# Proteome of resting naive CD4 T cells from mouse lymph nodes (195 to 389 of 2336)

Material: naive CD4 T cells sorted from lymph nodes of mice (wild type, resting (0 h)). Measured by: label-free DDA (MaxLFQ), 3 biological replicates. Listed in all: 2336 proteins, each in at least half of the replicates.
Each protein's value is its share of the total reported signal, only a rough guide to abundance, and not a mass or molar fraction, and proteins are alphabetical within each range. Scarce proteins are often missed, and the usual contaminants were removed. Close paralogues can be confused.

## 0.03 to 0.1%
3-ketoacyl-CoA thiolase, mitochondrial (Acaa2) [Q8BWT1]; Beta-actin-like protein 2 (Actbl2) [Q8BFZ3]; THO complex subunit 4 (Alyref/Alyref2) [O08583]; Annexin A2 (Anxa2) [P07356]; Rho GTPase-activating protein 45 (Arhgap45) [Q3TBD2]; Bifunctional purine biosynthesis protein ATIC (Atic) [Q9CWJ9]; Sodium/potassium-transporting ATPase subunit alpha-1 (Atp1a1) [Q8VDN2]; Bridging integrator 2 (Bin2) [D3Z6Q9]; Calnexin (Canx) [P35564]; F-actin-capping protein subunit alpha-1 (Capza1) [P47753]; T-complex protein 1 subunit beta (Cct2) [P80314].
T-complex protein 1 subunit delta (Cct4) [P80315]; T-complex protein 1 subunit epsilon (Cct5) [P80316]; T-complex protein 1 subunit zeta (Cct6a) [P80317]; Chromodomain helicase DNA binding protein 3 (Chd3) [B1AR17]; Calponin-2 (Cnn2) [Q08093]; Cytochrome c oxidase subunit 4 isoform 1, mitochondrial (Cox4i1) [P19783]; Citrate synthase, mitochondrial (Cs) [Q9CZU6]; CYFIP-related Rac1 interactor B (Cyrib) [Q921M7]; Aspartate--tRNA ligase, cytoplasmic (Dars1) [Q922B2]; Nucleolar RNA helicase 2 (Ddx21) [Q9JIK5]; Protein DEK (Dek) [Q7TNV0].
Dedicator of cytokinesis protein 2 (Dock2) [Q8C3J5]; Dihydropyrimidinase-related protein 2 (Dpysl2) [O08553]; Elongation factor 1-gamma (Eef1g) [Q9D8N0]; Eukaryotic initiation factor 4A-III (Eif4a3) [Q91VC3]; ELAV-like protein 1 (Elavl1) [P70372]; Enhancer of rudimentary homolog (Erh) [P84089]; Fermitin family homolog 3 (Fermt3) [Q8K1B8]; RNA-binding protein FUS (Fus) [P56959]; Glutamate dehydrogenase 1, mitochondrial (Glud1) [P26443]; Guanine nucleotide-binding protein G(i) subunit alpha-2 (Gnai2) [P08752]; Glutathione S-transferase P 1 (Gstp1/Gstp2) [P19157].
Trifunctional enzyme subunit alpha, mitochondrial (Hadha) [Q8BMS1]; Hematopoietic lineage cell-specific protein (Hcls1) [P49710]; Heterogeneous nuclear ribonucleoprotein A0 (Hnrnpa0) [Q9CX86]; Heterogeneous nuclear ribonucleoprotein A/B (Hnrnpab) [Q99020]; Heterogeneous nuclear ribonucleoprotein U-like protein 2 (Hnrnpul2) [Q00PI9]; Heat shock 70 kDa protein 4 (Hspa4) [Q61316]; Isocitrate dehydrogenase [NADP], mitochondrial (Idh2) [P54071]; Pro-interleukin-16 (Il16) [O54824]; Far upstream element-binding protein 2 (Khsrp) [Q3U0V1]; Importin subunit beta-1 (Kpnb1) [P70168]; LIM and SH3 domain protein 1 (Lasp1) [Q61792].
Putative RNA-binding protein Luc7-like 2 (Luc7l2) [Q7TNC4]; Myb-binding protein 1A (Mybbp1a) [Q7TPV4]; Nucleolar protein 56 (Nop56) [Q9D6Z1]; Nuclear pore complex protein Nup85 (Nup85) [Q8R480]; Proliferation-associated protein 2G4 (Pa2g4) [P50580]; Polyadenylate-binding protein 1 (Pabpc1) [P29341]; Poly(rC)-binding protein 2 (Pcbp2) [Q61990]; Programmed cell death protein 4 (Pdcd4) [Q61823]; Phosphatidylethanolamine-binding protein 1 (Pebp1) [P70296]; Peptidyl-prolyl cis-trans isomerase B (Ppib) [P24369]; Serine/threonine-protein phosphatase 2A 65 kDa regulatory subunit A alpha isoform (Ppp2r1a) [Q76MZ3].
Peroxiredoxin-2 (Prdx2) [Q61171]; Proteasome subunit alpha type-3 (Psma3) [O70435]; Proteasome subunit alpha type-4 (Psma4) [Q9R1P0]; Proteasome subunit alpha type-6 (Psma6) [Q9QUM9]; Proteasome subunit alpha type-7 (Psma7/Psma8) [Q9Z2U0]; Tyrosine-protein phosphatase non-receptor type 6 (Ptpn6) [P29351]; Transcriptional regulator protein Pur-beta (Purb) [O35295]; RNA-binding protein Raly (Raly) [Q64012]; RNA binding motif protein, X-linked-like-1 (Rbmxl1) [Q91VM5]; Transforming protein RhoA (Rhoa/Rhoc) [Q9QUI0]; Large ribosomal subunit protein uL1 (Rpl10a) [P53026].
Large ribosomal subunit protein eL15 (Rpl15) [Q9CZM2]; Large ribosomal subunit protein eL20 (Rpl18a) [P62717]; Large ribosomal subunit protein eL19 (Rpl19) [P84099]; Large ribosomal subunit protein uL24 (Rpl26) [P61255]; Large ribosomal subunit protein uL15 (Rpl27a) [P14115]; Large ribosomal subunit protein eL28 (Rpl28) [P41105]; Large ribosomal subunit protein eL30 (Rpl30) [P62889]; Large ribosomal subunit protein uL18 (Rpl5) [P47962]; Large ribosomal subunit protein eL6 (Rpl6) [P47911]; Large ribosomal subunit protein eL8 (Rpl7a) [P12970]; Large ribosomal subunit protein P2 (Rplp2) [P99027].
Small ribosomal subunit protein eS10 (Rps10) [P63325]; Small ribosomal subunit protein uS17 (Rps11) [P62281]; Small ribosomal subunit protein uS15 (Rps13) [P62301]; Small ribosomal subunit protein uS11 (Rps14) [P62264]; Small ribosomal subunit protein uS10 (Rps20) [P60867]; Small ribosomal subunit protein eS25 (Rps25) [P62852]; Small ribosomal subunit protein uS7 (Rps5) [P97461]; SAP domain-containing ribonucleoprotein (Sarnp) [Q9D1J3]; Septin-1 (Septin1) [P42209]; Septin-6 (Septin6) [Q9R1T4]; Septin-7 (Septin7) [O55131].
Septin-9 (Septin9) [Q80UG5]; Splicing factor 3B subunit 3 (Sf3b3) [Q921M3]; SH3 domain-containing kinase-binding protein 1 (Sh3kbp1) [Q8R550]; Serine/arginine-rich splicing factor 2 (Srsf2) [Q62093]; Serine/arginine-rich splicing factor 3 (Srsf3) [P84104]; Lupus La protein homolog (Ssb) [P32067]; Serine/threonine-protein kinase 4 (Stk4) [Q9JI11]; Small ubiquitin-related modifier 2 (Sumo2) [P61957]; TAR DNA-binding protein 43 (Tardbp) [Q921F2]; Treacle protein (Tcof1) [O08784]; T-complex protein 1 subunit alpha (Tcp1) [P11983].
Thy-1 membrane glycoprotein (Thy1) [P01831]; Nucleoprotein TPR (Tpr) [F6ZDS4]; Translationally-controlled tumor protein (Tpt1) [P63028]; Tubulin beta-5 chain (Tubb5) [P99024]; Splicing factor U2AF 65 kDa subunit (U2af2) [P26369]; Cytochrome b-c1 complex subunit 2, mitochondrial (Uqcrc2) [Q9DB77]; Non-selective voltage-gated ion channel VDAC2 (Vdac2) [Q60930]; 14-3-3 protein gamma (Ywhag) [P61982]; 14-3-3 protein eta (Ywhah) [P68510].

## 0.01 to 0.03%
Acetyl-CoA acetyltransferase, mitochondrial (Acat1) [Q8QZT1]; Alpha-adducin (Add1) [Q9QYC0]; Protein ELYS (Ahctf1) [Q8CJF7]; DNA repair nuclease/redox regulator APEX1 (Apex1) [P28352]; ADP-ribosylation factor 5 (Arf5) [P84084]; Actin-related protein 2/3 complex subunit 4 (Arpc4) [P59999]; Argininosuccinate synthase (Ass1) [P16460]; B-cell receptor-associated protein 31 (Bcap31) [Q61335]; Bleomycin hydrolase (Blmh) [Q8R016]; Calpain-1 catalytic subunit (Capn1) [O35350]; F-actin-capping protein subunit alpha-2 (Capza2) [P47754]; T-complex protein 1 subunit eta (Cct7) [P80313]; Creatine kinase B-type (Ckb) [Q04447]; H/ACA ribonucleoprotein complex subunit DKC1 (Dkc1) [Q9ESX5]; Cytoplasmic dynein 1 heavy chain 1 (Dync1h1) [Q9JHU4]; Elongation factor 1-beta (Eef1b) [O70251]; Elongation factor 1-delta (Eef1d) [P57776]; 116 kDa U5 small nuclear ribonucleoprotein component (Eftud2) [O08810]; Extended synaptotagmin-1 (Esyt1) [Q3U7R1]; Ena/VASP-like protein (Evl) [P70429]; Glia maturation factor gamma (Gmfg) [Q9ERL7]; Guanine nucleotide-binding protein G(I)/G(S)/G(T) subunit beta-2 (Gnb2) [P62880]; Histone H2AX (H2ax) [P27661]; Trifunctional enzyme subunit beta, mitochondrial (Hadhb) [Q99JY0]; Histone deacetylase 1 (Hdac1) [O09106]; Hepatoma-derived growth factor (Hdgf) [P51859]; Hexokinase-1 (Hk1) [P17710]; Heterogeneous nuclear ribonucleoprotein Q (Hnrnpr) [Q8VHM5]; MICOS complex subunit Mic60 (Immt) [Q8CAQ8].
Inositol monophosphatase 1 (Impa1) [O55023]; Lamin-B2 (Lmnb2) [P21619]; Matrin-3 (Matr3) [Q8K310]; NAD-dependent malic enzyme, mitochondrial (Me2) [Q99KE1]; Myeloid cell nuclear differentiation antigen-like protein (Mndal) [D0QMC3]; Na(+)/H(+) exchange regulatory cofactor NHE-RF1 (Nherf1) [P70441]; Nucleoside diphosphate kinase A (Nme1) [P15532]; Nuclear pore membrane glycoprotein 210 (Nup210) [Q9QY81]; Protein disulfide-isomerase (P4hb) [P09103]; Poly(rC)-binding protein 1 (Pcbp1) [P60335]; Programmed cell death 6-interacting protein (Pdcd6ip) [Q9WU78]; Phosphoglycerate mutase 1 (Pgam1) [Q9DBJ1]; 6-phosphogluconate dehydrogenase, decarboxylating (Pgd) [Q9DCD0]; Prohibitin 1 (Phb1) [P67778]; D-3-phosphoglycerate dehydrogenase (Phgdh) [Q61753]; Serine/threonine-protein phosphatase PP1-alpha catalytic subunit (Ppp1ca) [P62137]; Serine/threonine-protein phosphatase 2A catalytic subunit alpha isoform (Ppp2ca) [P63330]; Pre-mRNA-processing factor 19 (Prpf19) [Q99KP6]; Proteasome subunit alpha type-1 (Psma1) [Q9R1P4]; Proteasome subunit alpha type-5 (Psma5) [Q9Z2U1]; Proteasome subunit beta type-1 (Psmb1) [O09061]; Ras-related protein Rab-1B (Rab1b) [Q9D1G1]; RNA-binding protein 3 (Rbm3) [O89086]; Protein RCC2 (Rcc2) [Q8BK67]; Large ribosomal subunit protein uL16 (Rpl10/Rpl10l) [Q6ZWV3]; Large ribosomal subunit protein eL14 (Rpl14) [Q9CR57]; Large ribosomal subunit protein eL24 (Rpl24) [Q8BP67]; Large ribosomal subunit protein eL31 (Rpl31) [P62900]; Large ribosomal subunit protein eL34 (Rpl34) [Q9D1R9].
Large ribosomal subunit protein uL6 (Rpl9) [P51410]; Small ribosomal subunit protein eS12 (Rps12) [P63323]; Small ribosomal subunit protein uS8 (Rps15a) [P62245]; Small ribosomal subunit protein uS9 (Rps16) [P14131]; Small ribosomal subunit protein uS12 (Rps23) [P62267]; Small ribosomal subunit protein eS27 (Rps27) [Q6ZWU9]; Small ribosomal subunit protein eS28 (Rps28) [P62858]; RuvB-like 1 (Ruvbl1) [P60122]; Succinate dehydrogenase [ubiquinone] flavoprotein subunit, mitochondrial (Sdha) [Q8K2B3]; Splicing factor 3A subunit 1 (Sf3a1) [Q8K4Z5]; Splicing factor 3B subunit 1 (Sf3b1) [Q99NB9]; Electrogenic aspartate/glutamate antiporter SLC25A12, mitochondrial (Slc25a12) [Q8BH59]; Solute carrier family 25 member 3 (Slc25a3) [Q8VEM8]; ADP/ATP translocase 1 (Slc25a4) [P48962]; SWI/SNF-related matrix-associated actin-dependent regulator of chromatin subfamily D member 2 (Smarcd2) [Q99JR8]; Structural maintenance of chromosomes protein 3 (Smc3) [Q9CW03]; NHP2-like protein 1 (Snu13) [Q9D0T1]; Sorcin (Sri) [Q6P069]; Hsc70-interacting protein (St13) [Q99L47]; Serine/threonine-protein kinase 10 (Stk10) [O55098]; SUN domain-containing protein 2 (Sun2) [Q8BJS4]; Antigen peptide transporter 2 (Tap2) [P36371]; Testin (Tes) [P47226]; Thyroid hormone receptor-associated protein 3 (Thrap3) [Q569Z6]; Elongation factor Tu, mitochondrial (Tufm) [Q8BFR5]; Twinfilin-2 (Twf2) [Q9Z0P5]; Thioredoxin (Txn) [P10639]; Upstream-binding protein 1 (Ubp1) [Q811S7]; Non-selective voltage-gated ion channel VDAC1 (Vdac1) [Q60932].